== AP1AR (AP-1 complex-associated regulatory protein) in Homo sapiens [Q63HQ0] ==

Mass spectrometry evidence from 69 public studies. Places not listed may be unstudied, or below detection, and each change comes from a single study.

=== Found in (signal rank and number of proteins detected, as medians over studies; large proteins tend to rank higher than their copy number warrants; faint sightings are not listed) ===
* HT-29 cells	no. 2900 of 7100 (2 studies, 2700 to 3200)
* U-87 MG cells	no. 3100 of 7400 (1 study)
* colon organoids	no. 3200 of 6800 (1 study)
* HEK293T cells	no. 3200 of 6700 (4 studies, 1900 to 4400)
* metastatic pancreatic ductal adenocarcinoma tumor	no. 3300 of 7000 (1 study)
* LPS141 cells	no. 3900 of 8200 (1 study)
* SK-MEL-2 cells	no. 4000 of 8000 (1 study)
* MCF7 cells	no. 4100 of 7800 (1 study)
* induced pluripotent stem cells	no. 4100 of 7600 (2 studies, 3800 to 4400)
* hippocampus	no. 3500 of 5300 (1 study)
* SK-MEL-147 cells	no. 4300 of 8000 (1 study)
* Jurkat cells	no. 4200 of 7500 (3 studies, 2300 to 4800)
* HT-1080 cells	no. 4600 of 8900 (1 study)
* Hs 578T cells	no. 3700 of 5800 (1 study)
* T24 cells	no. 3800 of 5700 (1 study)
* RKO cells	no. 4200 of 7100 (2 studies)
* KCNR cells	no. 4700 of 8700 (1 study)
* Calu-3 cells	no. 4300 of 7400 (1 study)
* CA1 region of hippocampus	no. 3700 of 5300 (1 study)
* peripheral blood leukemia cells	no. 3800 of 5500 (1 study)
* MAST109 cells	no. 4900 of 8700 (1 study)
* microglia	no. 4500 of 7200 (1 study)
* K562 cells	no. 4500 of 7200 (2 studies, 4400 to 4500)
* A431 cells	no. 4700 of 7900 (1 study)
* Calu-3 cells (Homo sapiens with Severe acute respiratory syndrome coronavirus 2)	no. 4600 of 7400 (1 study)
* mesenchymal stem cells	no. 4500 of 6800 (1 study)
* 22Rv1 cells	no. 4500 of 6700 (3 studies, 2600 to 5100)
* Huh7 cells (Homo sapiens with SARS coronavirus)	no. 4400 of 6500 (1 study)
* HepG2 cells	no. 4800 of 7500 (4 studies, 4200 to 5000)
* MDA-MB-231 cells	no. 5400 of 9500 (2 studies, 4600 to 6200)
* HCT116 cells	no. 4900 of 7600 (4 studies, 4100 to 7000)
* LS180 cells	no. 6000 of 11000 (1 study)
* Caco-2 cells	no. 4900 of 7400 (1 study)
* Caco-2 cells (Homo sapiens with Severe acute respiratory syndrome coronavirus 2)	no. 5000 of 7400 (1 study)
* iPSC-derived retinal pigment epithelium	no. 5000 of 7600 (1 study)
* SW480 cells	no. 5200 of 7900 (1 study)
* SW620 cells	no. 5200 of 7900 (1 study)
* Huh7 cells (Homo sapiens with Severe acute respiratory syndrome coronavirus 2)	no. 5200 of 7600 (1 study)
* Huh7 cells	no. 5200 of 7600 (1 study)
* Flp-In T-REx 293 cells	no. 5400 of 8300 (1 study)
* CD4+ T cells	no. 5200 of 7700 (1 study)
* SH-SY5Y cells	no. 5600 of 8700 (3 studies, 5500 to 6400)
* OVCAR-3 cells	no. 5600 of 8700 (2 studies, 4800 to 6500)
* HFFF-TERT fibroblasts (Homo sapiens with Human betaherpesvirus 5)	no. 5400 of 7800 (1 study)
* SK-MEL-28 cells	no. 6400 of 11000 (1 study)
* MIA PaCa-2 cells	no. 5700 of 8600 (1 study)
* prostate cancer cells	no. 6300 of 9600 (1 study)
* NCI-H929 cells	no. 5900 of 8500 (1 study)
* HEK293 cells	no. 7100 of 11000 (1 study)
* 1321N1 cells	no. 7300 of 11000 (1 study)

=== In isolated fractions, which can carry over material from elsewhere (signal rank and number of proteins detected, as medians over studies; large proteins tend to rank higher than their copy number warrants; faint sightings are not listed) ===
* HEK293T cells, microsomes	no. 930 of 6400 (1 study)

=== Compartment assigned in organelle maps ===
* Golgi apparatus, including endosome and lysosome	HCC827 cells, MCF7 cells, NCI-H322 cells, U251 cells

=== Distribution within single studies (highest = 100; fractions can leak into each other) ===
* SUM185PE cells 100, HCC1937 cells 60, MDA-MB-453 cells 60, MDA-MB-231 cells 57, down to HCC2157 cells 46
* HT-29 cells 100, RKO cells 51, induced pluripotent stem cells 48
* SK-N-AS cells 100, HEK293T cells 58, Jurkat cells 49, CAL-33 cells 48
* fractions of HEK293T cells: microsomes 100, REEP5-positive ER membrane vesicles 54, whole 22
* fractions of HEK293T cells: microsomes 100, SEC61b-positive ER membrane vesicles 45, whole 22

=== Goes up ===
* 22Rv1 prostate cancer cells vs benign RWPE-1 cells, both in MEM, in human 22Rv1 prostate cancer cells vs human RWPE-1 benign prostate epithelial cells: 1.7-fold (n=3)
* embryoid body differentiation vs undifferentiated stem cells, in embryoid bodies differentiated from human H9 embryonic stem cells vs human H9 embryonic stem cells: 1.5-fold (n=3)
* auxin-induced UPF1 depletion (24 h) vs DMSO, in human HCT116 cells with auxin-inducible degron-tagged UPF1: 1.5-fold (n=4)
* narciclasine (24 h) vs DMSO, in human HMC3 microglial cells: 1.6-fold (n=3)
* LNCaP prostate cancer cells vs benign RWPE-1 cells, both in MEM, in human LNCaP prostate cancer cells vs human RWPE-1 benign prostate epithelial cells: 1.5-fold (n=3)
* DOT1L inhibitor plus EZH2 inhibitor vs DMSO, in human OCI-Ly8 diffuse large B cell lymphoma cells: quantified only in Combination (n=4)
* doxycycline-induced CDS2 knockout vs DMSO vehicle, in human OMM2.5 uveal melanoma cells expressing Cas9 with a doxycycline-inducible CDS2 sgRNA: 1.4-fold (n=3)
* differentiation for 10 days vs undifferentiated, wild type, in human SH-SY5Y neuroblastoma cells: 2.3-fold (n=3)

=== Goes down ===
* acetaminophen vs DMSO vehicle, in human HepG2 hepatoma cells: 1.9-fold (n=3)
* elesclomol with CuCl2 vs vehicle (DMSO), in human HT-1080 fibrosarcoma cells: 1.4-fold (n=3)
* RSL3 vs vehicle (DMSO), in human HT-1080 fibrosarcoma cells: 1.6-fold (n=3)
* chronic BRAF-inhibitor resistant vs parental, both DMSO-treated, in human K029A melanoma cells: 1.8-fold (n=3)
* day 3 vs day 0 of neuronal induction, 2D culture, in human ReNcell neural stem cells differentiated into neurons: 1.3-fold (n=2)

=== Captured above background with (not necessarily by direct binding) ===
* FLAG-ACAD11 pull-down vs empty vector control pull-down, in anti-FLAG pull-downs from human HEK293 cells: 14-fold (n=5)
* Kir2.1 Δ314-315 mutant BioID vs transmembrane control BioID, in BirA*-FLAG bait BioID streptavidin pull-downs from human Flp-In T-REx 293 cells: quantified only in Kir2.1 mutant (n=3)
* DOR-APEX2 pull-down vs cytoplasmic GFP-APEX2 pull-down, both with non-targeting siRNA, in streptavidin pull-downs of APEX2-biotinylated proteins from human HEK293 Flp-In cells: 2.4-fold (n=3)
* EGFP-MAST1 truncation mast27 pull-down vs EGFP alone, in GFP-Trap pull-downs from human HEK293 cells overexpressing EGFP-tagged constructs: quantified only in MAST1 trunc 27 (n=3)
* EGFP-MAST1 truncation mast116 pull-down vs EGFP alone, in GFP-Trap pull-downs from human HEK293 cells overexpressing EGFP-tagged constructs: quantified only in MAST1 trunc 116 (n=3)
* EGFP-MAST1 truncation mast168 pull-down vs EGFP alone, in GFP-Trap pull-downs from human HEK293 cells overexpressing EGFP-tagged constructs: quantified only in MAST1 trunc 168 (n=3)
* YnPal probe vs palmitic acid control, in NeutrAvidin pull-downs of clicked lipid-probe-labelled proteins from human HEK293T cells: quantified only in YnPal wild type (n=2)
* with hydroxylamine vs without hydroxylamine, in acyl-biotin exchange pull-downs from human HEK293T cells: quantified only in with hydroxylamine (n=2)
* endosome APEX2 (2xFYVE) vs cytosolic APEX2 (NES), in streptavidin pull-downs of APEX2-biotinylated proteins from human HEK293T cells: 3.1-fold (n=3)
* late endosome/lysosome APEX2 (LAMTOR1) vs cytosolic APEX2 (NES), in streptavidin pull-downs of APEX2-biotinylated proteins from human HEK293T cells: 3.2-fold (n=3)

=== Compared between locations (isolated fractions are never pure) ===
* membrane/organelle fraction vs cytosol, resting cells, in Homo sapiens CD4+ T cells: 1.7-fold higher (n=3)
* microsomes vs cell lysate, in human HEK293T cells expressing cleavable epitope-tagged REEP5: 4.4-fold higher (n=3)
* microsomes vs cell lysate, in human HEK293T cells expressing cleavable epitope-tagged SEC61b: 4.3-fold higher (n=3)
* HT-29 cells vs iPSCs, in Homo sapiens: 1.8-fold higher (n=3)

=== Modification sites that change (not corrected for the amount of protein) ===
* S148 phosphorylation (Q63HQ0): cisplatin for 24 h vs untreated, V5-CT45 cells, in human OVCAR5 ovarian cancer cells: quantified only in CT45 cisplatin 24h (n=4)
* S175 phosphorylation (Q63HQ0): 10% serum (10 min) vs untreated, in human cardiac myocytes (HCM) in culture: 33-fold higher (n=4)
* S175 phosphorylation (Q63HQ0): 10% serum (10 min) vs untreated, in human HaCaT cells: 19-fold higher (n=4)
* S175 phosphorylation (Q63HQ0): 10% serum (10 min) vs untreated, in human HepG2 cells: 25-fold higher (n=4)
* S175 phosphorylation (Q63HQ0): 10% serum (10 min) vs untreated, in human ML-1 cells: 20-fold higher (n=4)
* S205 phosphorylation (Q63HQ0): DYRK1A(WT)-SFB overexpression vs parental, in human RPE-1 retinal pigment epithelial cells: 1.6-fold higher (n=4)
* T228 phosphorylation (Q63HQ0): hypoxia and glucose deprivation vs normoxia and glucose-replete, in human 5637 bladder cancer cells: 1.8-fold higher (n=3)
* T228 phosphorylation (Q63HQ0): MRTX1257 (24 h) vs DMSO, in human NCI-H358 lung cancer cells: 1.4-fold lower (n=4)
* T228 phosphorylation (Q63HQ0): MRTX1257 (72 h) vs DMSO, in human NCI-H358 lung cancer cells: 1.5-fold lower (n=4)
* T228 phosphorylation (Q63HQ0): 10% serum (10 min) vs untreated, in human HaCaT cells: 18-fold higher (n=4)
* T228 phosphorylation (Q63HQ0): Salmonella infection (30 min) vs uninfected, in human HCT116 cells: 1.6-fold higher (n=3)
* T228 phosphorylation (Q63HQ0): Salmonella infection (2 h) vs uninfected, in human HCT116 cells: 1.6-fold higher (n=3)
* T228 phosphorylation (Q63HQ0): 10% serum (10 min) vs untreated, in human MIA PaCa-2 cells: 2-fold higher (n=4)
* T228 phosphorylation (Q63HQ0): MRTX1257 (24 h) vs DMSO, in human SW837 colorectal cancer cells: 1.4-fold lower (n=4)
* T228 phosphorylation (Q63HQ0): hypoxia and glucose deprivation vs normoxia and glucose-replete, in human T24 bladder cancer cells: 2.5-fold higher (n=3)